Title: Metabolites and lipids detected in human upper aerodigestive tract cancer cell lines

Cell lines from cancers of the upper aerodigestive tract, mostly head and neck squamous cell carcinomas, were grown without treatment. They were profiled by liquid chromatography–mass spectrometry for polar metabolites and lipids.

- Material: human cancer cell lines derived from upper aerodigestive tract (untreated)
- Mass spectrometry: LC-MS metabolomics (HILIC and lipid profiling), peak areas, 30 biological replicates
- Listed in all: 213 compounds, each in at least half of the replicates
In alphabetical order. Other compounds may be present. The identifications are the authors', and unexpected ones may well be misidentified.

- 1-Methylnicotinamide
- 2'-Deoxyadenosine
- 2'-Deoxycytidine
- 2-Aminoadipic acid
- 2-Hydroxybutyric acid
- 2-Hydroxyglutaric acid
- 2-Oxoglutaric acid
- 3-Methyladipic acid or Pimelic acid
- 3-Phosphoglyceric acid
- 4-Pyridoxic acid
- 5-Hydroxyindoleacetic acid
- 6-Phosphogluconic acid
- Acetylcholine
- Acetylglycine
- Aconitic acid
- Adenine
- Adenosine
- Adipic acid
- Alanine
- Allantoin
- AMP
- Anserine
- Anthranilic acid
- Arginine
- Asparagine
- Aspartic acid
- beta-Alanine
- Betaine
- Butyrylcarnitine or Isobutyrylcarnitine
- cAMP
- CAR 12:0
- CAR 14:0
- CAR 16:0
- CAR 18:0
- CAR 18:1
- CAR 20:4
- CAR 2:0
- CAR 3:0
- CAR 3:0;DC
- CAR 6:0
- Carnitine
- Carnosine
- CE 14:0
- CE 16:0
- CE 16:1
- CE 18:0
- CE 18:1
- CE 18:2
- CE 18:3
- CE 20:3
- CE 20:4
- CE 20:5
- CE 22:6
- Choline
- Citric acid
- Citrulline
- CMP
- Creatine
- Creatinine
- Cystathionine
- Cytidine
- dCMP
- DG 34:1
- DG 34:2
- DG 36:1
- DG 36:2
- Dihydroxyacetone phosphate or Glyceraldehyde 3-phosphate
- Dimethylglycine
- Erythrose 4-phosphate
- Fumaric acid or Maleic acid or 2-Oxoisovaleric acid
- GABA
- Gamma-butyrobetaine
- Glucuronic acid
- Glutamic acid
- Glutamine
- Glutathione
- Glutathione disulfide
- Glycerol 3-phosphate
- Glycerophosphocholine
- Glycine
- GMP
- Guanosine
- Heptanoylcarnitine
- Hexose
- Hexose phosphate
- Histidine
- Homocysteine
- Hydroxyproline
- Hypoxanthine
- Inosine
- Inositol
- Isocitric acid
- Isoleucine
- Kynurenic acid
- Kynurenine
- Lactic acid
- Leucine
- LPC 14:0
- LPC 16:0
- LPC 16:1
- LPC 18:0
- LPC 18:1
- LPC 18:2
- LPC 20:3
- LPC 20:4
- LPC 22:6
- LPE 16:0
- LPE 18:0
- LPE 18:1
- LPE 20:4
- LPE 22:6
- Lysine
- Malic acid
- Malondialdehyde
- Methionine
- Methionine sulfoxide
- N-Carbamoyl-beta-alanine
- NAD+
- NADP+
- Nicotinamide
- NMMA
- Ornithine
- Oxalic acid
- Pantothenic acid
- PC 32:0
- PC 32:1
- PC 32:2
- PC 34:1
- PC 34:2
- PC 34:3
- PC 34:4
- PC 36:1
- PC 36:2
- PC 36:3
- PC 36:4
- PC 38:2
- PC 38:4
- PC 38:5
- PC 38:6
- PC 40:6
- Phenylalanine
- Phosphocreatine
- Phosphoenolpyruvic acid
- Proline
- Putrescine
- Pyroglutamic acid
- Ribose 5-phosphate or Ribulose 5-phosphate
- S-Adenosylhomocysteine
- Sarcosine
- Serine
- Serotonin
- SM 34:1;O2
- SM 34:2;O2
- SM 40:1;O2
- SM with a 14:0 acyl chain
- SM with a 18:0 acyl chain
- SM with a 18:1 acyl chain
- SM with a 18:2 acyl chain
- SM with a 22:1 acyl chain
- SM with a 24:0 acyl chain
- SM with a 24:1 acyl chain
- Sorbitol
- Succinic acid or Methylmalonic acid
- Symmetric dimethylarginine or Asymmetric dimethylarginine
- Taurine
- TG 46:0
- TG 46:1
- TG 46:2
- TG 48:0
- TG 48:1
- TG 48:2
- TG 48:3
- TG 50:0
- TG 50:1
- TG 50:2
- TG 50:3
- TG 52:1
- TG 52:2
- TG 52:3
- TG 52:4
- TG 52:5
- TG 54:1
- TG 54:2
- TG 54:3
- TG 54:4
- TG 54:5
- TG 54:6
- TG 54:7
- TG 56:2
- TG 56:3
- TG 56:4
- TG 56:5
- TG 56:6
- TG 56:7
- TG 56:8
- TG 58:6
- TG 58:7
- TG 58:8
- Thiamine
- Threonine
- Thymidine
- Thymine
- Tryptophan
- Tyrosine
- UDP-galactose or UDP-glucose
- UMP
- Uracil
- Uric acid
- Uridine
- Valerylcarnitine or Isovalerylcarnitine or 2-Methylbutyroylcarnitine
- Valine
- Xanthine
- Xanthosine

Entries are limited to a targeted panel. The panel spans glycolytic and TCA cycle intermediates, amino acids, nucleotides, acylcarnitines and phospholipid, sphingomyelin, triglyceride and cholesteryl ester species. Serotonin is likely derived from serum in the medium, and names joined by "or" are compounds, mostly isomers, that the assay did not distinguish.